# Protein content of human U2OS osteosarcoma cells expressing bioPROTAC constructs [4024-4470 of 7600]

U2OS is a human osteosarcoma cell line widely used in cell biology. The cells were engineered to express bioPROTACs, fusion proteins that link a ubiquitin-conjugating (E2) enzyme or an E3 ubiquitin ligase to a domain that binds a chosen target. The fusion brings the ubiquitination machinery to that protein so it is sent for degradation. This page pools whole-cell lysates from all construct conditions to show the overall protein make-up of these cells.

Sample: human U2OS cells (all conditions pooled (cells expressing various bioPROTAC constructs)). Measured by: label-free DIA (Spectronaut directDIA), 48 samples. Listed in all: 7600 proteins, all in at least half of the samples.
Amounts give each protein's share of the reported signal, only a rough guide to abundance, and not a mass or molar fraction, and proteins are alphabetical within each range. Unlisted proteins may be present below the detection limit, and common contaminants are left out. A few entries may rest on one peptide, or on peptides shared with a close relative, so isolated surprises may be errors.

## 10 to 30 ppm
AASS [Q9UDR5]; ABL2 [P42684]; ACAD8 [Q9UKU7]; ADA [P00813]; ADGRE5 [P48960]; ADISSP [Q9GZN8]; AGL [P35573]; AGO1 [Q9UL18]; AIRIM [Q9NX04]; AKR1C3 [P42330]; AKT2 [P31751]; ALDH1L2 [Q3SY69]; ANKMY2 [Q8IV38]; AP1S2 [P56377]; APLP2 [Q06481]; APOO [Q9BUR5]; ARB2A [Q8WUF8]; ARHGAP21 [Q5T5U3]; ARHGAP29 [Q52LW3]; ARHGEF12 [Q9NZN5]; ARK2N [Q96B23]; ARMC10 [Q8N2F6]; ARVCF [O00192]; ASCC3 [Q8N3C0]; ASPM [Q8IZT6]; ASPSCR1 [Q9BZE9]; ATG16L1 [Q676U5].
ATG9A [Q7Z3C6]; ATP2C1 [P98194]; ATP5MK [Q96IX5]; ATP6V1H [Q9UI12]; BACH1 [O14867]; BAG5 [Q9UL15]; BAIAP2L1 [Q9UHR4]; BAZ1A [Q9NRL2]; BCAP29 [Q9UHQ4]; BLM [P54132]; BNIP2 [Q12982]; BRD1 [O95696]; BRD7 [Q9NPI1]; BTN2A1/BTN2A2 [Q7KYR7]; BUD23 [O43709]; C1D [Q13901]; CABIN1 [Q9Y6J0]; CAMSAP1 [Q5T5Y3]; CBLB [Q13191]; CCDC174 [Q6PII3]; CCNYL1 [Q8N7R7]; CD47 [Q08722]; CD99 [P14209]; CDC23 [Q9UJX2]; CDC42BPA [Q5VT25]; CDC42EP4 [Q9H3Q1]; CDCA2 [Q69YH5].
CENPC [Q03188]; CEP76 [Q8TAP6]; CEP85 [Q6P2H3]; CHCHD6 [Q9BRQ6]; CHD1 [O14646]; CHML [P26374]; CIAO2A [Q9H5X1]; CIC [Q96RK0]; CLK3 [P49761]; CNPY4 [Q8N129]; COG1 [Q8WTW3]; COG2 [Q14746]; COG5 [Q9UP83]; COL5A1 [P20908]; COQ5 [Q5HYK3]; COX15 [Q7KZN9]; CPPED1 [Q9BRF8]; CRNKL1 [Q9BZJ0]; CRTC2 [Q53ET0]; CSPG4 [Q6UVK1]; CST3 [P01034]; CT45A6/CT45A5/CT45A7/… [P0DMU7]; CTU2 [Q2VPK5]; CUEDC1 [Q9NWM3]; CUEDC2 [Q9H467]; CXorf38 [Q8TB03]; CXXC1 [Q9P0U4].
CYTH3 [O43739]; DCAF6 [Q58WW2]; DCTD [P32321]; DCUN1D3 [Q8IWE4]; DDHD1 [Q8NEL9]; DDX31 [Q9H8H2]; DGCR8 [Q8WYQ5]; DHRS11 [Q6UWP2]; DHX33 [Q9H6R0]; DHX40 [Q8IX18]; DHX8 [Q14562]; DMAC1 [Q96GE9]; DMAP1 [Q9NPF5]; DNAJB14 [Q8TBM8]; DOCK1 [Q14185]; DPH1 [Q9BZG8]; DPP7 [Q9UHL4]; DPP9 [Q86TI2]; DPY19L1 [Q2PZI1]; DSG2 [Q14126]; DYNLT3 [P51808]; E2F4 [Q16254]; EARS2 [Q5JPH6]; EBF1 [Q9UH73]; EEF2K [O00418]; EIF2AK4 [Q9P2K8]; EIPR1 [Q53HC9].
ELP2 [Q6IA86]; ELP6 [Q0PNE2]; EMC4 [Q5J8M3]; ENO3 [P13929]; ERCC2 [P18074]; ERLEC1 [Q96DZ1]; ERMP1 [Q7Z2K6]; EZH2 [Q15910]; FAM111B [Q6SJ93]; FAM162A [Q96A26]; FAM241B [Q96D05]; FAM76B [Q5HYJ3]; FAR1 [Q8WVX9]; FASTKD5 [Q7L8L6]; FBXO11 [Q86XK2]; FBXO3 [Q9UK99]; FBXO7 [Q9Y3I1]; FMNL1 [O95466]; FMNL3 [Q8IVF7]; FNBP1L [Q5T0N5]; FNDC3A [Q9Y2H6]; FOXRED2 [Q8IWF2]; FSD1 [Q9BTV5]; FSHR [P23945]; GAA [P10253]; GALNT7 [Q86SF2]; GAN [Q9H2C0].
GATAD2A [Q86YP4]; GATB [O75879]; GCDH [Q92947]; GGA2 [Q9UJY4]; GGA3 [Q9NZ52]; GHITM [Q9H3K2]; GIGYF1 [O75420]; GLIPR1 [P48060]; GMPR2 [Q9P2T1]; GNAO1 [P09471]; GNL3L [Q9NVN8]; GPAT3 [Q53EU6]; GPAT4 [Q86UL3]; GPRC5A [Q8NFJ5]; GPSM1 [Q86YR5]; GTPBP1 [O00178]; GUF1 [Q8N442]; GUK1 [Q16774]; GXYLT1 [Q4G148]; HAPLN1 [P10915]; HARS2 [P49590]; HDDC2 [Q7Z4H3]; HEATR6 [Q6AI08]; HECTD3 [Q5T447]; HERPUD1 [Q15011]; HMCES [Q96FZ2]; HMGA1 [P17096].
HSPA6 [P17066]; HTATIP2 [Q9BUP3]; HTRA2 [O43464]; ICE1 [Q9Y2F5]; IFRD2 [Q12894]; IFT22 [Q9H7X7]; IFT74 [Q96LB3]; ING2 [Q9H160]; INPP5F [Q9Y2H2]; INTS10 [Q9NVR2]; IPO13 [O94829]; IPO8 [O15397]; ITPR3 [Q14573]; ITPRIP [Q8IWB1]; ITSN2 [Q9NZM3]; JADE1 [Q6IE81]; JUN [P05412]; KANK2 [Q63ZY3]; KANSL2 [Q9H9L4]; KAT5 [Q92993]; KCMF1 [Q9P0J7]; KIAA1671 [Q9BY89]; KIAA2013 [Q8IYS2]; KIF14 [Q15058]; KLHL42 [Q9P2K6]; KMT2A [Q03164]; KNOP1 [Q1ED39].
L1RE1 [Q9UN81]; L1TD1 [Q5T7N2]; LARS2 [Q15031]; LMO7 [Q8WWI1]; LRRC57 [Q8N9N7]; LRRC8A [Q8IWT6]; LRSAM1 [Q6UWE0]; LYRM7 [Q5U5X0]; MAD2L2 [Q9UI95]; MAF1 [Q9H063]; MAP3K1 [Q13233]; MAP3K2 [Q9Y2U5]; MAP3K4 [Q9Y6R4]; MAP3K7 [O43318]; MAPK1IP1L [Q8NDC0]; MARCHF6 [O60337]; MCL1 [Q07820]; MEA1 [Q16626]; MED10 [Q9BTT4]; MED19 [A0JLT2]; MED8 [Q96G25]; METTL14 [Q9HCE5]; MEX3B [Q6ZN04]; MFN2 [O95140]; MFSD1 [Q9H3U5]; MGME1 [Q9BQP7]; MPC2 [O95563].
MRM2 [Q9UI43]; MRM3 [Q9HC36]; MRPS11 [P82912]; MRPS17 [Q9Y2R5]; MRPS25 [P82663]; MRPS26 [Q9BYN8]; MT-ND2 [P03891]; MTA1 [Q13330]; MTCH1 [Q9NZJ7]; MTFP1 [Q9UDX5]; MTNAP1 [Q9BSJ5]; MTRF1L [Q9UGC7]; MTX3 [Q5HYI7]; MVK [Q03426]; NAA30 [Q147X3]; NAA38 [Q9BRA0]; NAE1 [Q13564]; NAF1 [Q96HR8]; NAXD [Q8IW45]; NCDN [Q9UBB6]; NDC1 [Q9BTX1]; NDUFA3 [O95167]; NDUFA6 [P56556]; NDUFAF1 [Q9Y375]; NDUFAF3 [Q9BU61]; NEGR1 [Q7Z3B1]; NEIL2 [Q969S2].
NFATC1 [O95644]; NFIB [O00712]; NFKBIB [Q15653]; NFS1 [Q9Y697]; NHSL3 [Q9P206]; NIPSNAP3A [Q9UFN0]; NMD3 [Q96D46]; NME6 [O75414]; NOC3L [Q8WTT2]; NOL12 [Q9UGY1]; NOL9 [Q5SY16]; NOTCH2 [Q04721]; NR2C2 [P49116]; NR2F2 [P24468]; NSUN5 [Q96P11]; NUBP2 [Q9Y5Y2]; ODF2 [Q5BJF6]; OSBPL8 [Q9BZF1]; OVCA2 [Q8WZ82]; P3H2 [Q8IVL5]; P3H4 [Q92791]; PABPC3 [Q9H361]; PANK1/PANK2 [Q8TE04]; PARP2 [Q9UGN5]; PAXX [Q9BUH6]; PCF11 [O94913]; PDP1 [Q9P0J1].
PHF10 [Q8WUB8]; PHF3 [Q92576]; PHIP [Q8WWQ0]; PIAS1 [O75925]; PIGBOS1 [A0A0B4J2F0]; PIGS [Q96S52]; PLA2G15 [Q8NCC3]; PLAUR [Q03405]; PLCB3 [Q01970]; PLEK2 [Q9NYT0]; PLK1 [P53350]; POLD3 [Q15054]; POLR3D [P05423]; POLR3F [Q9H1D9]; POLRMT [O00411]; POMGNT2 [Q8NAT1]; POP7 [O75817]; PPP1R14B [Q96C90]; PPP2CA [P67775]; PPP2R2D [Q66LE6]; PPP4C [P60510]; PRCC [Q92733]; PRKAB1 [Q9Y478]; PRKCI [P41743]; PRKRIP1 [Q9H875]; PRNP [P04156]; PRORP [O15091].
PROSER2 [Q86WR7]; PRRC2B [Q5JSZ5]; PSMG1 [O95456]; PSTPIP2 [Q9H939]; PTAR1 [Q7Z6K3]; PTPN9 [P43378]; PURB [Q96QR8]; PYCR1 [P32322]; QTRT2 [Q9H974]; R3HDM1 [Q15032]; RAB4A [P20338]; RAB5B [P61020]; RAB9A [P51151]; RABEP1 [Q15276]; RABL2A/RABL2B [Q9UBK7]; RAD23A [P54725]; RAD51 [Q06609]; RAF1 [P04049]; RALA [P11233]; RANBP9 [Q96S59]; RBCK1 [Q9BYM8]; RBM45 [Q8IUH3]; RBM46 [Q8TBY0]; RBPMS2 [Q6ZRY4]; RGS10 [O43665]; RHOB [P62745]; RICTOR [Q6R327].
RILPL1 [Q5EBL4]; RIOK1 [Q9BRS2]; RIPK2 [O43353]; RNF115 [Q9Y4L5]; RNF123 [Q5XPI4]; RNF139 [Q8WU17]; RNF208 [Q9H0X6]; RNF216 [Q9NWF9]; RO60 [P10155]; RRP8 [O43159]; RXRB [P28702]; SACS [Q9NZJ4]; SAMD1 [Q6SPF0]; SAP130 [Q9H0E3]; SBNO1 [A3KN83]; SCAMP1 [O15126]; SCARF2 [Q96GP6]; SEC61G [P60059]; SELENOS [Q9BQE4]; SENP1 [Q9P0U3]; SENP3 [Q9H4L4]; SEPHS2 [Q99611]; SETD1A [O15047]; SETD7 [Q8WTS6]; SFSWAP [Q12872]; SFXN2 [Q96NB2]; SGF29 [Q96ES7].
SHTN1 [A0MZ66]; SKA1 [Q96BD8]; SKP2 [Q13309]; SLC33A1 [O00400]; SLC35B2 [Q8TB61]; SLC39A6 [Q13433]; SLU7 [O95391]; SMG1 [Q96Q15]; SMYD2 [Q9NRG4]; SNAPC1 [Q16533]; SNCB [Q16143]; SNRPGP15/SNRPG [A8MWD9]; SNX15 [Q9NRS6]; SPINDOC [Q9BUA3]; SRBD1 [Q8N5C6]; SRGAP2 [O75044]; STK17A [Q9UEE5]; STK26 [Q9P289]; STK39 [Q9UEW8]; STRBP [Q96SI9]; STXBP3 [O00186]; SUZ12 [Q15022]; SV2A [Q7L0J3]; TAB1 [Q15750]; TAF4 [O00268]; TAF6 [P49848]; TANC1 [Q9C0D5].
TAOK2 [Q9UL54]; TAP2 [Q03519]; TBC1D2B [Q9UPU7]; TBC1D9B [Q66K14]; TCEAL4 [Q96EI5]; TFDP1 [Q14186]; TGFB1I1 [O43294]; TGFB2 [P61812]; THTPA [Q9BU02]; TIMMDC1 [Q9NPL8]; TLK2 [Q86UE8]; TMEM167A [Q8TBQ9]; TMEM258 [P61165]; TMTC3 [Q6ZXV5]; TNRC6B [Q9UPQ9]; TOLLIP [Q9H0E2]; TONSL [Q96HA7]; TOP3A [Q13472]; TOR1A [O14656]; TRAPPC12 [Q8WVT3]; TRAPPC5 [Q8IUR0]; TRIM11 [Q96F44]; TRIM26 [Q12899]; TRIM27 [P14373]; TRIM32 [Q13049]; TRMT2A [Q8IZ69]; TSC22D2 [O75157].
TXLNG [Q9NUQ3]; UBE4A [Q14139]; UBP1 [Q9NZI7]; UBQLN2 [Q9UHD9]; UBQLN4 [Q9NRR5]; UBR2 [Q8IWV8]; UNC119 [Q13432]; UQCC1 [Q9NVA1]; URB1 [O60287]; URB2 [Q14146]; URM1 [Q9BTM9]; USP32 [Q8NFA0]; VARS2 [Q5ST30]; VEZF1 [Q14119]; VMP1 [Q96GC9]; VPS11 [Q9H270]; VPS35L [Q7Z3J2]; VPS37C [A5D8V6]; WASHC3 [Q9Y3C0]; WDCP [Q9H6R7]; WDR73 [Q6P4I2]; YOD1 [Q5VVQ6]; YY1 [P25490]; ZBTB11 [O95625]; ZFAND1 [Q8TCF1]; ZFAND3 [Q9H8U3]; ZFHX3 [Q15911].
ZFYVE16 [Q7Z3T8]; ZGPAT [Q8N5A5]; ZMIZ1 [Q9ULJ6]; ZMYM4 [Q5VZL5]; ZMYND8 [Q9ULU4]; ZNF16 [P17020]; ZNF24 [P17028]; ZNF273 [Q14593]; ZNF281 [Q9Y2X9]; ZNF507 [Q8TCN5]; ZNF768 [Q9H5H4]; ZNF787 [Q6DD87]; ZNG1A [Q9BRT8]; ZNHIT2 [Q9UHR6]; ZNHIT6 [Q9NWK9].